**Saccharomyces cerevisiae GPP2 (Glycerol-1-phosphate phosphohydrolase 2)**

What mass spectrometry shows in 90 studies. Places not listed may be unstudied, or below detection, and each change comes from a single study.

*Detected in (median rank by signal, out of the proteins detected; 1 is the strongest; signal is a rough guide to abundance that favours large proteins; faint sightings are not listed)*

  cultured cells | rank 520 of 3000 (83 studies, middle half 370 to 750)
  colonies | rank 680 of 2500 (1 study)
  meiotic cells | rank 850 of 2600 (1 study)

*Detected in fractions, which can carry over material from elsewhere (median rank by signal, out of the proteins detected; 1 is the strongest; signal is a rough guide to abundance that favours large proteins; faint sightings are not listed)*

  cultured cells, soluble fraction | rank 480 of 2700 (3 studies, 480 to 800)

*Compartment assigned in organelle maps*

  cytosol | yeast cells

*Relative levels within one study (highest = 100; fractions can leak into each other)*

  fractions of cultured cells: whole 100, carbonate-washed membranes 22, ER membranes, Rtn1 immunoisolation 21, crude membranes 17
  fractions of cultured cells: 30 kDa filter retentate 100, 50 kDa filter retentate 37, 100 kDa filter retentate 21
  fractions of cultured cells: cytosol 100, 1,000 g pellet 53, 3,000 g pellet 38, 6,000 g pellet 28, down to 24,000 g pellet 17

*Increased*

  whi2 deletion vs wild type [Saccharomyces cerevisiae P1 strain colonies grown 4 days on GMA medium]: 1.6x (n=3)
  psr1 psr2 double deletion vs wild type [Saccharomyces cerevisiae P1 strain colonies grown 4 days on GMA medium]: 1.6x (n=3)
  tunicamycin (4 h) vs untreated [wild-type Saccharomyces cerevisiae cells grown in SCD medium]: 7.8x (n=4)
  tunicamycin (2 h) vs untreated [wild-type Saccharomyces cerevisiae cells grown in SCD medium]: 1.8x (n=4)
  rpn4 deletion vs wild type, both untreated [wild-type Saccharomyces cerevisiae cells grown in SCD medium]: 3.4x (n=4)
  tunicamycin (4 h) vs untreated, in rpn4 deletion cells [wild-type Saccharomyces cerevisiae cells grown in SCD medium]: 2.5x (n=4)
  37 °C for 30 min then recovery at 25 °C vs 25 °C [soluble fraction of Saccharomyces cerevisiae cultures]: 1.7x (n=3)
  42 °C for 30 min then recovery at 25 °C vs 25 °C [soluble fraction of Saccharomyces cerevisiae cultures]: 1.6x (n=3)
  nitrogen limitation (C/N 50) vs carbon limitation [Saccharomyces cerevisiae chemostat cultures at dilution rate 0.2 per hour]: 1.5x (n=2)
  heat stress 37 °C for 30 min vs 25 °C, both with bortezomib [Saccharomyces cerevisiae cells in culture, treated with bortezomib]: 1.6x (n=3)
  42 °C for 60 min vs 25 °C, wild type [Saccharomyces cerevisiae cells]: 2.1x (n=3)
  37 °C for 60 min vs 25 °C, wild type [Saccharomyces cerevisiae cells]: 4.4x (n=2)
  42 °C for 60 min vs 25 °C, Hsf1-depleted Msn2/4-deleted cells [Saccharomyces cerevisiae cells]: 4x (n=3)
  37 °C for 60 min vs 25 °C, Hsf1-depleted Msn2/4-deleted cells [Saccharomyces cerevisiae cells]: 3.8x (n=3)
  Hsf1 depletion with Msn2/Msn4 deletion vs wild type, at 42 °C for 60 min [Saccharomyces cerevisiae cells]: 4.9x (n=3)
  30 min recovery vs YPE growth, wild type [Saccharomyces cerevisiae cells]: 3x (n=3)
  2 h recovery vs YPE growth, wild type [Saccharomyces cerevisiae cells]: 1.7x (n=3)
  GC7 vs no GC7, both in spe1 deletion under 6 h nitrogen starvation [Saccharomyces cerevisiae BY4741 yeast cells]: 1.9x (n=4)
  41°C for 4 h vs 25°C, in wild-type [Saccharomyces cerevisiae BY4741 cells grown in YPD]: 2.4x (n=3)
  desiccated and rehydrated soluble fraction vs total lysate [clarified lysate of Saccharomyces cerevisiae BY4742 cells from log-phase culture]: 2.1x (n=3)
  2 ug/ml tunicamycin (3 h) vs untreated [whole-cell homogenate of Saccharomyces cerevisiae (strain SSY122) cells grown in SCD medium]: 2.3x (n=3)
  prior heat shock vs no heat shock, 1 h glucose starvation [haploid Saccharomyces cerevisiae cells grown in SCD medium]: 2x (n=4)
  prior heat shock vs no heat shock, 1 h glucose starvation with antimycin A [haploid Saccharomyces cerevisiae cells grown in SCD medium]: 1.6x (n=4)

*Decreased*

  PAN3 deletion vs wild type [Saccharomyces cerevisiae cells]: 1.7x (n=4)
  pho81 deletion vs wild type, both under phosphate starvation [Saccharomyces cerevisiae W303-derived yeast cells]: 1.7x (n=3)
  ethanol vs glucose as carbon source, wild type [Saccharomyces cerevisiae cells]: 3.6x (n=4)
  oleate vs glucose as carbon source [whole cells of Saccharomyces cerevisiae strain BY4741]: 5.4x (n=4)

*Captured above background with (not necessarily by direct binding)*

  HA-PUB1 mutant N pull-down vs background control pull-down [anti-HA pull-downs from Saccharomyces cerevisiae cell lysates]: 2.2x (n=5)

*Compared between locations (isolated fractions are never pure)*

  Elo3-isolated ER membranes vs whole cell lysate [Saccharomyces cerevisiae cells expressing Elo3 bait grown in SCD complete medium]: 3.6x lower (n=3)
  Rtn1-isolated ER membranes vs whole cell lysate [Saccharomyces cerevisiae cells expressing Rtn1 bait grown in SCD complete medium]: 2.6x lower (n=3)

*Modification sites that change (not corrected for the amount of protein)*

  S116 phosphorylation (P40106): rapamycin for 1 h vs untreated, in npr1 deletion cells [Saccharomyces cerevisiae cells grown in synthetic dextrose complete medium]: 1.8x higher (n=3)
  S90 phosphorylation (P40106): rapamycin for 1 h vs untreated, in npr1 deletion cells [Saccharomyces cerevisiae cells grown in synthetic dextrose complete medium]: 1.7x higher (n=3)